== Slc18a2 (Synaptic vesicular amine transporter) in Mus musculus ==

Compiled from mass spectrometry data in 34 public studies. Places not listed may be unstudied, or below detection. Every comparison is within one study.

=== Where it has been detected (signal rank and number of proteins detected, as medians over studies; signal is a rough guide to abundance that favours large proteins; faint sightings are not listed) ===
mast cells | no. 280 of 6600 (1 study)
stomach | no. 2100 of 7700 (1 study)
striatum | no. 2100 of 5700 (5 studies, 1200 to 3400)
nucleus accumbens | no. 1800 of 3600 (2 studies, 1200 to 2400)
Ba/F3 cells | no. 2200 of 5700 (1 study)
ovary | no. 3000 of 7900 (1 study)
peritoneal mast cells | no. 2400 of 4700 (1 study)
full-grown oocytes | no. 2100 of 3400 (1 study)
hypothalamus | no. 3200 of 6600 (2 studies, 2800 to 3600)
brain | no. 3700 of 6700 (9 studies, middle half 3100 to 4300)
cerebral cortex | no. 5000 of 8600 (1 study)
hippocampus | no. 4400 of 6700 (2 studies, 4100 to 4700)
thalamus | no. 6100 of 8800 (1 study)

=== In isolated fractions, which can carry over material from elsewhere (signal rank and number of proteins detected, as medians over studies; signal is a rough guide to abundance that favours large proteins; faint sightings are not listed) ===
brain, extracellular vesicles | no. 310 of 3700 (1 study)
striatum, synaptosomes | no. 1700 of 7800 (1 study)

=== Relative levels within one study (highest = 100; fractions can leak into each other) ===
brain 100, kidney 20, liver 16

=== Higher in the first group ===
cultured primary mouse mast cells | IL-4 vs untreated | 2.7-fold (n=4)
cultured primary mouse mast cells | IgE and IL-4 vs untreated | 4.4-fold (n=4)
cultured primary mouse mast cells | IL-4 and IL-33 vs untreated | 2.5-fold (n=4)
cultured primary mouse mast cells | IgE, IL-4 and IL-33 vs untreated | 2.5-fold (n=4)

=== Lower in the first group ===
Lin-negative leukemia stem cells sorted from spleens of leukemic mice | Slc6a6 (TauT) knockout vs wild type | 2-fold (n=5)
CD11b-positive microglia isolated from cerebrum of mice | APP NL-G-F knock-in vs wild type, 12 months old | 4.3-fold (n=3)

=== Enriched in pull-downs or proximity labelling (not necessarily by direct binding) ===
streptavidin pull-downs from brainstem of adult mice | TH-Cre;Rosa26-TurboID biotinylated-protein pull-down vs wild-type without TurboID | 4.4-fold (n=3)
streptavidin pull-downs from medial forebrain bundle of adult mice with APEX2 expressed in dopaminergic neurons | APEX2 labeling vs APEX2-negative control | quantified only in MFB APEX2 (n=4)
anti-HA lysosome immunoprecipitates from mouse Neuro-2a neuroblastoma cells | TMEM192-3xHA anti-HA LysoIP vs untagged background, cells expressing human APOE4 | 21-fold (n=3)
streptavidin pull-downs from striatum of adult mice with APEX2 expressed in dopaminergic neurons | APEX2 labeling vs APEX2-negative control | 72-fold (n=4)
streptavidin pull-downs of APEX2-biotinylated proteins from the striatum of adult mice with Anxa1-Cre-targeted dopamine axons | Anxa1-Cre APEX2 pull-down vs Cre-negative control, Lrrk2 G2019S vehicle | 18-fold (n=3)
synaptosomes from striatum of adult mice | sorted dopaminergic synaptosomes vs unsorted synaptosomes | 3.7-fold (n=3)
streptavidin pull-downs of APEX2-biotinylated proteins from the substantia nigra pars compacta of adult mice with Anxa1-Cre-targeted dopamine neurons | Anxa1-Cre APEX2 pull-down vs Cre-negative control, Lrrk2 G2019S vehicle | 5.5-fold (n=3)
streptavidin pull-downs from ventral midbrain of adult mice with APEX2 expressed in dopaminergic neurons | APEX2 labeling vs APEX2-negative control | quantified only in VM APEX2 (n=4)

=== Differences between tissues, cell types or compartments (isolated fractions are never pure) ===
Mus musculus | cerebellum vs frontal cortex | 4.8-fold lower (n=8)
Mus musculus | kidney vs brain | 5.1-fold lower (n=2)
Mus musculus | liver vs brain | 6.4-fold lower (n=2)